== Proteins captured by the PQQ8 photo-affinity probe in living Pseudomonas putida KT2440, compared with native PQQ ==

PQQ8 is a PQQ analogue modified at the C2 carboxylate with a diazirine photo-cross-linker and an alkyne handle. PQQ is a redox cofactor of bacterial periplasmic dehydrogenases. Cells were incubated with the probe, UV-irradiated, lysed, clicked to biotin azide and enriched on streptavidin. Parallel cells treated with unmodified PQQ gave the background.

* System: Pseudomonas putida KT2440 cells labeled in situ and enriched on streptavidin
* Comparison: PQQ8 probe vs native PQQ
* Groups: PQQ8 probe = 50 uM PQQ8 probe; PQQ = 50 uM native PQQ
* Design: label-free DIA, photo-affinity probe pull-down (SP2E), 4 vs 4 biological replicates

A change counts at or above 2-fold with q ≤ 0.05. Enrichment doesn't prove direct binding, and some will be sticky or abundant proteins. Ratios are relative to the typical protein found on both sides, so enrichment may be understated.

Of 3288 proteins compared, 59 were enriched.

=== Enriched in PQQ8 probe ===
PP_3869 (Phage sheath protein): 7.1-fold, 4/4 agree; htpG (Chaperone protein HtpG): 5.4-fold, 4/4 agree; PP_3856 (LamG domain-containing protein): 4.8-fold, 4/4 agree; PP_4637 (5-methyltetrahydropteroyltriglutamate-homocysteine S-methyltransferase family protein): 4.5-fold, 4/4 agree; PP_4849 (DnaK protein): 4.2-fold, 4/4 agree; PP_3857 (Sialate O-acetylesterase domain-containing protein): 3.8-fold, 4/4 agree; recN (DNA repair protein RecN): 3.5-fold, 4/4 agree; PP_3983 (Uncharacterized protein): 3.4-fold, 4/4 agree.
fliC (Flagellin): 3-fold, 4/4 agree; PP_1543 (Phage protein): 3-fold, 4/4 agree; PP_4981 (UPF0312 protein PP_4981): 2.9-fold, 4/4 agree; PP_3106 (Gp5/Type VI secretion system Vgr protein OB-fold domain-containing protein): 2.8-fold, 4/4 agree; PP_1555 (Phage integrase): 2.8-fold, 4/4 agree; serB (Phosphoserine phosphatase): 2.7-fold, 4/4 agree; pvdA (L-ornithine 5-monooxygenase): 2.7-fold, 4/4 agree; PP_1538 (Phage-related protein): 2.6-fold, 4/4 agree.
PP_1454 (Gamma carbonic anhydrase family protein): 2.6-fold, 4/4 agree; pilJ (Protein PilJ): 2.6-fold, 4/4 agree; PP_1789 (Hydrolase, haloacid dehalogenase-like family): 2.6-fold, 4/4 agree; PP_0913 (Imelysin-like domain-containing protein): 2.5-fold, 4/4 agree; fliD (Flagellar hook-associated protein 2): 2.4-fold, 4/4 agree; PP_4588 (Oxidoreductase (Nitroreductase family)): 2.4-fold, 4/4 agree; bfr-II (Bacterioferritin): 2.4-fold, 4/4 agree; PP_4112 (Sulphate transporter): 2.4-fold, 4/4 agree.
tig (Trigger factor): 2.3-fold, 4/4 agree; PP_2688 (Circularly permuted type 2 ATP-grasp protein): 2.3-fold, 4/4 agree; PP_3708 (Uncharacterized protein): 2.3-fold, 4/4 agree; PP_1545 (Uncharacterized protein): 2.3-fold, 4/4 agree; plpB (NLPA lipoprotein): 2.3-fold, 4/4 agree; cheY (Response regulator for chemotactic signal transduction): 2.3-fold, 4/4 agree; xpt (Xanthine phosphoribosyltransferase): 2.2-fold, 4/4 agree; fliF (Flagellar M-ring protein): 2.1-fold, 4/4 agree.
PP_3893 (DNA helicase): 2.1-fold, 4/4 agree; PP_1788 (Uncharacterized protein): 2.1-fold, 4/4 agree; PP_3593 (Amino acid ABC transporter, periplasmic binding protein): 2.1-fold, 4/4 agree; betX (Choline / betaine / carnitine ABC transporter-substrate binding protein BetX): 2-fold, 4/4 agree; ybiT (ATP-binding component of a transport system): 2-fold, 4/4 agree; oprD (Basic-amino-acid specific porin OprD): 2-fold, 4/4 agree.

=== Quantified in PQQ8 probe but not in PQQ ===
PP_3854 (Lysozyme): 4/4 replicates; rnhB (Ribonuclease HII): 4/4 replicates; PP_3143 (Transcriptional regulator, LysR family): 4/4 replicates; PP_0136 (Inhibitor of vertebrate lysozyme): 4/4 replicates; PP_1565 (Phage portal protein, HK97 family): 4/4 replicates; PP_1554 (VRR-NUC domain-containing protein): 4/4 replicates; PP_1551 (Phage replication protein O): 4/4 replicates; flgL (Flagellar hook-associated protein FlgL): 4/4 replicates.
PP_5611 (Transcriptional regulator): 4/4 replicates; fliG (Flagellar motor switch protein FliG): 4/4 replicates; PP_1581 (BNR domain protein): 4/4 replicates; PP_3964 (Transposase): 4/4 replicates; PP_5562 (Uncharacterized protein): 4/4 replicates; opdH (Tricarboxylate-specific outer membrane porin): 4/4 replicates; PP_3889 (Phage integrase): 4/4 replicates; PP_1887 (YD repeat-containing protein): 4/4 replicates.
flgE (Flagellar hook protein FlgE): 4/4 replicates; PP_3894 (Phage replication protein O): 4/4 replicates; PP_1033 (Sulfatase domain protein): 4/4 replicates; spuA (Glutamine amidotransferase): 4/4 replicates; PP_0367 (Pyrroloquinoline quinone biosynthesis protein PqqE): 4/4 replicates.

The chaperones HtpG (5.4-fold), DnaK and trigger factor are enriched, together with a prominent set of prophage proteins led by a phage sheath protein. Flagellar components such as flagellin, FliD, FlgL and FliG are also captured.